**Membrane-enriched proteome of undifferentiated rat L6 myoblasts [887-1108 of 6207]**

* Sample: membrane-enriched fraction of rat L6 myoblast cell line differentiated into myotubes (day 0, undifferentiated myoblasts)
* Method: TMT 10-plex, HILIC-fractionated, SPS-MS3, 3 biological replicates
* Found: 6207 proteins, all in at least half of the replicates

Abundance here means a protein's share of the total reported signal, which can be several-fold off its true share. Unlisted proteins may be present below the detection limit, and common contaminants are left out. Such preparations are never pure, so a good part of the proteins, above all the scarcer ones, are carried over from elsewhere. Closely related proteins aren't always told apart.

Myh1 (Isoform of Q29RW1, Protein Myh1) [F1LRV9]: 0.029%; Ilf2 (Isoform of Q7TP98, Ilf2 protein) [B2RZC6]: 0.029%; Dhrs1 (Dehydrogenase/reductase (SDR family) member 1) [Q6AXY8]: 0.029%; Ilvbl (IlvB (Bacterial acetolactate synthase)-like (Predicted), isoform CRA_c) [D4ACG2]: 0.029%; Gtf2i (Isoform of Q5U2Y1, General transcription factor II-I) [A0A0G2K4T7]: 0.029%; Ywhaz (Isoform of P63102, 14-3-3 protein zeta/delta) [A0A0G2JV65]: 0.029%; Ap2m1 (AP-2 complex subunit mu) [P84092]: 0.029%; Ipo9 (Importin 9 (Predicted)) [D4A857]: 0.028%; Nop56 (Nucleolar protein 5A) [Q4KLK7]: 0.028%; Ergic1 (Protein Ergic1) [F1LU48]: 0.028%; Mcm3 (DNA helicase) [D3ZFP4]: 0.028%; Abcc4 (ATP-binding cassette subfamily C member 4) [F1M3J4]: 0.028%; Mtch1 (Mtch1 protein) [B0BN30]: 0.028%; PVR (Poliovirus receptor) [Q5U334]: 0.028%; Pitrm1 (Protein Pitrm1) [A0A0G2K6D5]: 0.028%; Ehd4 (EH-domain containing 4) [Q8R3Z7]: 0.028%; Actr1a (Alpha-centractin) [P85515]: 0.028%; Rftn1 (Protein Rftn1) [G3V7I2]: 0.028%; Slc16a1 (Monocarboxylate transporter 1) [P53987]: 0.028%; Ppib (Peptidyl-prolyl cis-trans isomerase B) [P24368]: 0.028%; Agpat4 (Isoform of Q924S1, 1-acyl-sn-glycerol-3-phosphate acyltransferase delta) [A0A0G2JWH4]: 0.028%; Fmr1 (Isoform of Q80WE1, Fragile X mental retardation protein 1 homolog) [A0A0G2JZV8]: 0.028%; LOC100361025 (Uncharacterized protein) [A0A0G2K9I8]: 0.028%; Ndufb11 (NADH dehydrogenase (Ubiquinone) 1 beta subcomplex, 11 (Predicted)) [D4A7L4]: 0.028%; Cask (Isoform of Q62915, Peripheral plasma membrane protein CASK) [A0A0G2K2L8]: 0.028%.
Cd151 (CD151 antigen) [Q9QZA6]: 0.028%; Abce1 (ATP-binding cassette, sub-family E (OABP), member 1) [D3ZD23]: 0.028%; Lbr (Delta(14)-sterol reductase LBR) [O08984]: 0.028%; Ube2o (Protein Ube2o) [F1M403]: 0.028%; Rabgap1 (G protein-coupled receptor 21 (Predicted), isoform CRA_a) [D3ZX42]: 0.028%; Nup93 (Nuclear pore complex protein Nup93) [Q66HC5]: 0.028%; Ilk (Scaffold protein ILK) [Q99J82]: 0.028%; Eif2s1 (Eukaryotic translation initiation factor 2 subunit 1) [P68101]: 0.028%; Me1 (Isoform of P13697, Malic enzyme) [A0A0G2K1S6]: 0.028%; Abhd12 (Lysophosphatidylserine lipase ABHD12) [Q6AYT7]: 0.028%; Stip1 (Isoform of O35814, Stress-induced phosphoprotein 1, isoform CRA_a) [R9PXW7]: 0.027%; Ecsit (Evolutionarily conserved signaling intermediate in Toll pathway, mitochondrial) [Q5XIC2]: 0.027%; Gnptab (Protein Gnptab) [D3ZKE0]: 0.027%; Lonp1 (Lon protease homolog, mitochondrial) [Q924S5]: 0.027%; Rps16 (Small ribosomal subunit protein uS9) [P62250]: 0.027%; Dpep2 (Dipeptidase 2) [Q5M872]: 0.027%; Hadha (Trifunctional enzyme subunit alpha, mitochondrial) [Q64428]: 0.027%; Ogfod3 (2-oxoglutarate and iron-dependent oxygenase domain-containing protein 3) [Q5M843]: 0.027%; Sparc (SPARC) [P16975]: 0.027%; Clptm1 (Cleft lip and palate associated transmembrane protein 1) [B2RYF6]: 0.027%; Hectd4 (Protein Hectd4) [F1LZX5]: 0.027%; Ufl1 (E3 UFM1-protein ligase 1) [B2GV24]: 0.027%; Cfl1 (Cofilin-1) [P45592]: 0.027%; Slc1a5 (Isoform of D3ZJ25, Amino acid transporter) [Q9Z1J7]: 0.027%; Thbs2 (Protein Thbs2) [D4A2G6]: 0.027%.
Pcdhgc3 (Protein Pcdhgc3) [A0A0G2K9D7]: 0.027%; Dync1li1 (Isoform of Q9QXU8, Cytoplasmic dynein 1 light intermediate chain 1) [G3V7G0]: 0.027%; Gpaa1 (Glycosylphosphatidylinositol anchor attachment protein 1 homolog (Yeast)) [Q6AYM8]: 0.027%; Lap3 (Cytosol aminopeptidase) [Q68FS4]: 0.027%; Sbf1 (Protein Sbf1) [M0RAP5]: 0.027%; Rpl37a (Isoform of D4AAZ6, 60S ribosomal protein L37a) [A0A0H2UHU1]: 0.027%; Rab4b (Ras-related protein Rab-4B) [P51146]: 0.027%; Aldh7a1 (Alpha-aminoadipic semialdehyde dehydrogenase) [Q64057]: 0.027%; Arf6 (ADP-ribosylation factor 6) [P62332]: 0.027%; Plau (Urokinase-type plasminogen activator) [P29598]: 0.027%; Napa (Alpha-soluble NSF attachment protein) [P54921]: 0.027%; Map4k4 (Protein Map4k4) [A0A0G2K7W4]: 0.027%; Hip1 (Huntingtin interacting protein 1, isoform CRA_a) [G3V8Y8]: 0.027%; Gpc6 (Protein Gpc6) [A0A096MJY1]: 0.027%; Slc4a7 (Isoform of Q9R1N3, Anion exchange protein) [F1LTY9]: 0.027%; Mvp (Major vault protein) [Q62667]: 0.027%; Myo10 (Unconventional myosin-X) [D3ZJP6]: 0.027%; Got2 (Aspartate aminotransferase, mitochondrial) [P00507]: 0.026%; Slc7a1 (Isoform of P30823, High affinity cationic amino acid transporter 1) [A0A0G2K3I1]: 0.026%; Acsl5 (Isoform of O88813, Long-chain-fatty-acid--CoA ligase 5) [F1LPB3]: 0.026%; Farp2 (FERM, RhoGEF and pleckstrin domain protein 2 (Predicted)) [D3ZFK8]: 0.026%; Matr3 (Isoform of P43244, Matrin-3) [A0A0G2JSR7]: 0.026%; Ptpra (Isoform of Q03348, Receptor-type tyrosine-protein phosphatase) [Q66HJ7]: 0.026%; Prxl2a (Peroxiredoxin-like 2A) [Q6AXX6]: 0.026%; Tbc1d15 (Protein Tbc1d15) [F7EZ89]: 0.026%.
Phip (Protein Phip) [F1M3B3]: 0.026%; Hm13 (Histocompatibility 13 (Predicted), isoform CRA_d) [A0A0G2K1Z9]: 0.026%; Vldlr (Isoform of P98166, Very low-density lipoprotein receptor) [F1LPV2]: 0.026%; Cadm4 (Cell adhesion molecule 4) [Q1WIM1]: 0.026%; Tpi1 (Triosephosphate isomerase) [P48500]: 0.026%; Chpf (Chondroitin polymerizing factor) [Q5XIQ8]: 0.026%; Ncapd2 (Condensin complex subunit 1) [A0A0G2JWH3]: 0.026%; Psma4 (Proteasome subunit alpha type-4) [P21670]: 0.026%; Map2k2 (Dual specificity mitogen-activated protein kinase kinase 2) [P36506]: 0.026%; Scamp1 (Secretory carrier-associated membrane protein 1) [P56603]: 0.026%; Slc7a11 (Protein Slc7a11) [D4ADU2]: 0.026%; Ddah2 (Putative hydrolase DDAH2) [Q6MG60]: 0.026%; Ptbp1 (Polypyrimidine tract-binding protein 1) [Q00438]: 0.026%; Enah (Protein Enah) [A0A0G2K6I4]: 0.026%; Rcn1 (Protein Rcn1) [D3ZUB0]: 0.026%; Nup98 (Nuclear pore complex protein Nup98-Nup96) [P49793]: 0.026%; Septin11 (Septin-11) [B3GNI6]: 0.026%; Smtn (Protein Smtn) [D4ABA5]: 0.026%; Sf3b2 (Protein Sf3b2) [D3ZMS1]: 0.026%; Clcn5 (H(+)/Cl(-) exchange transporter 5) [P51796]: 0.026%; Ddb1 (Isoform of Q9ESW0, DNA damage-binding protein 1) [G3V8T4]: 0.026%; Tmed3 (Transmembrane emp24 domain-containing protein 3) [Q6AY25]: 0.026%; Ndufa9 (NADH dehydrogenase [ubiquinone] 1 alpha subcomplex subunit 9, mitochondrial) [Q5BK63]: 0.026%; Atf6 (Cyclic AMP-dependent transcription factor ATF-6 alpha) [G3V909]: 0.026%; Ndufv2 (NADH dehydrogenase [ubiquinone] flavoprotein 2, mitochondrial) [P19234]: 0.025%.
Gtpbp4 (Isoform of Q99P77, Nucleolar GTP-binding protein 1) [M0R623]: 0.025%; Emc8 (ER membrane protein complex subunit 8) [Q5FVL2]: 0.025%; Atrn (Attractin) [Q99J86]: 0.025%; Qsox2 (Sulfhydryl oxidase) [D3ZP13]: 0.025%; Bcs1l (BCS1-like (Yeast)) [Q5XIM0]: 0.025%; Ptprd (Protein Ptprd) [M0RB22]: 0.025%; Sar1a (Isoform of A0A0G2JUD2, Protein Sar1a) [Q6AY18]: 0.025%; Tap2 (Antigen peptide transporter 2) [P36372]: 0.025%; Csgalnact2 (Protein Csgalnact2) [D4A5Z0]: 0.025%; Ankrd46 (Ankyrin repeat domain-containing protein 46) [Q76K24]: 0.025%; Dlg1 (Isoform of Q62696, Disks large homolog 1) [A0A0G2K1M2]: 0.025%; Cog5 (Protein RGD1563296) [A0A0G2K9P5]: 0.025%; Timm50 (Protein Timm50) [D3ZJX5]: 0.025%; Fbln2 (Fibulin 2, isoform CRA_a) [G3V6X1]: 0.025%; Slk (Isoform of O08815, RCG57812, isoform CRA_b) [G3V7I8]: 0.025%; Ndufa12 (NADH dehydrogenase (Ubiquinone) 1 alpha subcomplex, 12 (Predicted), isoform CRA_b) [F1LXA0]: 0.025%; Rbm3 (RNA-binding protein 3) [Q925G0]: 0.025%; Atp6v1e1 (Isoform of Q6PCU2, ATPase, H+ transporting, V1 subunit E isoform 1, isoform CRA_a) [G3V7L8]: 0.025%; Raly (Isoform of E9PTI6, Protein Raly) [Q5PQR0]: 0.025%; Pfas (Protein LOC100912917) [A0A0G2JTN4]: 0.025%; Erbb2 (Isoform of P06494, Receptor protein-tyrosine kinase) [F1LRR9]: 0.025%; Dnaja2 (DnaJ homolog subfamily A member 2) [O35824]: 0.025%; RT1-CE3 (Protein RT1-CE2) [E9PTZ9]: 0.025%; Iqgap3 (Protein Iqgap3) [D3ZCS4]: 0.025%; Sgcg (Protein Sgcg) [Q5XID6]: 0.025%.
Ndufs5 (NADH dehydrogenase (Ubiquinone) Fe-S protein 5) [B5DEL8]: 0.025%; Rtcb (RNA-splicing ligase RtcB homolog) [Q6AYT3]: 0.025%; Cdc42ep1 (Cdc42 effector protein 1) [A1A5P0]: 0.025%; Cs (Isoform of Q8VHF5, Citrate synthase) [G3V936]: 0.025%; Usp47 (Isoform of A0A0G2JUX4, Protein Usp47) [F1MAA1]: 0.025%; Ghitm (Growth hormone-inducible transmembrane protein) [Q5XIA8]: 0.025%; Dpysl2 (Dihydropyrimidinase-related protein 2) [P47942]: 0.025%; Yipf3 (Protein YIPF3) [Q6TUD4]: 0.025%; Dad1 (Dolichyl-diphosphooligosaccharide--protein glycosyltransferase subunit DAD1) [P61805]: 0.025%; Igdcc4 (Protein Igdcc4) [F7EL93]: 0.025%; CatL (Isoform of P07154, Cathepsin L) [I2FHN3]: 0.025%; Emc7 (Protein Emc7) [D3ZQL1]: 0.025%; LOC100911483 (Protein LOC100911483) [D3ZE15]: 0.025%; Flii (Flightless I homolog (Drosophila)) [Q5RKI5]: 0.025%; Wls (Protein wntless homolog) [Q6P689]: 0.025%; Sema3d (Protein Sema3d) [F1MAG8]: 0.025%; Copb2 (Coatomer subunit beta') [O35142]: 0.025%; Baz1a (Protein Baz1a) [F1M4U9]: 0.025%; Wnk1 (Isoform of Q9JIH7, Serine/threonine-protein kinase WNK1) [D3ZX61]: 0.025%; Trpm7 (Isoform of Q925B3, Transient receptor potential cation channel subfamily M member 7) [A0A0G2JYN5]: 0.025%; Rhbdf1 (Inactive rhomboid protein 1) [Q499S9]: 0.025%; Col5a1 (Isoform of Q9JI03, Collagen alpha-1(V) chain) [G3V763]: 0.024%; Jph2 (Junctophilin-2) [Q2PS20]: 0.024%; Rbm14 (Protein LOC100911677) [M0R9Q1]: 0.024%; Tmx2 (Thioredoxin-related transmembrane protein 2) [Q5XIK2]: 0.024%.
Arhgef40 (Protein Arhgef40) [A0A0G2JZE7]: 0.024%; Ndufs4 (NADH dehydrogenase [ubiquinone] iron-sulfur protein 4, mitochondrial) [Q5XIF3]: 0.024%; Mtx1 (Protein Mtx1) [A0A0G2JU49]: 0.024%; Nono (Non-POU domain-containing octamer-binding protein) [Q5FVM4]: 0.024%; Dhx30 (ATP-dependent RNA helicase DHX30) [Q5BJS0]: 0.024%; Psmd11 (Isoform of F1LMZ8, 26S proteasome non-ATPase regulatory subunit 11) [A0A0G2JWX1]: 0.024%; Heatr5a (Protein Heatr5a) [F1LSK5]: 0.024%; Nsf (Isoform of Q9QUL6, Vesicle-fusing ATPase) [A0A0G2K6U1]: 0.024%; Dnajc13 (Protein Dnajc13) [D3ZN27]: 0.024%; Tnpo1 (Protein Tnpo1) [F1LQP9]: 0.024%; Tmem165 (Putative divalent cation/proton antiporter TMEM165) [Q4V899]: 0.024%; Maco1 (Macoilin) [Q4V7D3]: 0.024%; Acbd3 (Isoform of Q7TNY6, Acyl-Coenzyme A binding domain containing 3) [A0A0G2K756]: 0.024%; Smpd4 (Protein Smpd4) [F1MAK9]: 0.024%; Ptgs2 (Prostaglandin G/H synthase 2) [P35355]: 0.024%; Dhx29 (Protein Dhx29) [D3ZHW0]: 0.024%; Hnrnph1 (Isoform of Q8VHV7, Heterogeneous nuclear ribonucleoprotein H) [A0A0G2JTG7]: 0.024%; Fkbp4 (Peptidyl-prolyl cis-trans isomerase FKBP4) [Q9QVC8]: 0.024%; Ppia (Isoform of P10111, Peptidyl-prolyl cis-trans isomerase) [A0A0G2K1P0]: 0.024%; Ergic2 (Protein Ergic2) [A0A0G2JYN4]: 0.024%; Ddx6 (Protein Ddx6) [D3ZD73]: 0.024%; Dld (Dihydrolipoyl dehydrogenase, mitochondrial) [Q6P6R2]: 0.024%; Vamp2 (Vesicle-associated membrane protein 2) [P63045]: 0.024%; Dse (Dermatan sulfate epimerase) [B5DF19]: 0.024%; Ankle2 (Isoform of Q7TP65, Ankyrin repeat and LEM domain-containing protein 2) [A0A0G2JXE5]: 0.024%.
Srebf2 (Isoform of Q3T1I5, Sterol regulatory element-binding protein 2) [F1MA23]: 0.024%; Ltn1 (Protein Ltn1) [F1M9Q3]: 0.024%; Rbbp7 (Histone-binding protein RBBP7) [Q71UF4]: 0.024%; Bag6 (Large proline-rich protein BAG6) [Q6MG49]: 0.024%; Nudc (Nuclear migration protein nudC) [Q63525]: 0.024%; Gnl3 (Guanine nucleotide-binding protein-like 3) [Q811S9]: 0.024%; Tap1 (Antigen peptide transporter 1) [P36370]: 0.024%; Abhd16a (Isoform of Q6MG55, Abhydrolase domain-containing protein 16A) [A0A0G2K0X5]: 0.024%; Rps7 (Small ribosomal subunit protein eS7) [P62083]: 0.024%; Emb (Embigin) [O88775]: 0.024%; Slc44a1 (Isoform of Q8VII6, CDW92 antigen, isoform CRA_b) [A0A0G2K0P8]: 0.024%; Fam49b (Fam49b protein) [B2GUZ9]: 0.024%; Pygb (Isoform of P53534, Alpha-1,4 glucan phosphorylase) [G3V6Y6]: 0.023%; Cox15 (COX15 homolog, cytochrome c oxidase assembly protein (Yeast), isoform CRA_a) [D4A414]: 0.023%; Col6a1 (Protein Col6a1) [D3ZUL3]: 0.023%; Nqo1 (NAD(P)H dehydrogenase [quinone] 1) [P05982]: 0.023%; Dhrs7 (Protein Dhrs7) [D4A0T8]: 0.023%; Fkbp10 (FK506 binding protein 10) [Q5U2V1]: 0.023%; Mospd2 (Protein Mospd2) [A0A0G2K8D1]: 0.023%; Clcn7 (H(+)/Cl(-) exchange transporter 7) [P51799]: 0.023%; Vti1b (Vesicle transport through interaction with t-SNAREs homolog 1B) [P58200]: 0.023%; Sqrdl (Protein Sqrdl) [B0BMT9]: 0.023%; Rell1 (Protein Rell1) [B0BNL7]: 0.023%; Ctsb (Cathepsin B) [P00787]: 0.023%; Dhcr7 (7-dehydrocholesterol reductase) [Q9Z2Z8]: 0.023%.
Ahsa1 (LOC681996 protein) [B0BN63]: 0.023%; Kntc1 (Kinetochore associated 1 (Predicted)) [D3ZVJ3]: 0.023%; Mtx2 (Metaxin 2) [Q5U1Z9]: 0.023%; Inppl1 (Phosphatidylinositol 3,4,5-trisphosphate 5-phosphatase 2) [Q9WVR3]: 0.023%; Rdx (Protein Rdx) [E9PT65]: 0.023%; Srsf1 (Protein Srsf1) [D4A9L2]: 0.023%; Dnajc10 (DnaJ homolog subfamily C member 10) [Q498R3]: 0.023%; Rab22a (Protein Rab22a) [B0BN19]: 0.023%; Arpc1b (Actin-related protein 2/3 complex subunit 1B) [O88656]: 0.023%; Lactb (Lactamase, beta (Predicted)) [D3ZFJ6]: 0.023%; Kank2 (KN motif and ankyrin repeat domain-containing protein 2) [D3ZD05]: 0.023%; Trim59 (Protein Trim59) [B5DF13]: 0.023%; Ssr1 (Isoform of Q7TPJ0, Signal sequence receptor, alpha) [Q4V7D1]: 0.023%; Tex264 (Protein Tex264) [Q5XIF0]: 0.023%; Palm (Paralemmin-1) [Q920Q0]: 0.023%; Sf3b3 (Protein Sf3b3) [E9PT66]: 0.023%; Lrrc8e (Volume-regulated anion channel subunit LRRC8E) [Q3KRC6]: 0.023%; Gltscr2 (Glioma tumor suppressor candidate region gene 2) [Q6QLN3]: 0.023%; LOC100909464 (Protein LOC100909464) [F1MAA3]: 0.023%; Usp19 (Isoform of Q6J1Y9, Ubiquitin carboxyl-terminal hydrolase 19) [M0RDN9]: 0.023%; Spats2l (Isoform of Q5U2T3, SPATS2-like protein) [A0A0G2JVT4]: 0.023%; Myl12b (Isoform of P18666, Myosin regulatory light chain 12B) [A0A0G2JSW0]: 0.023%.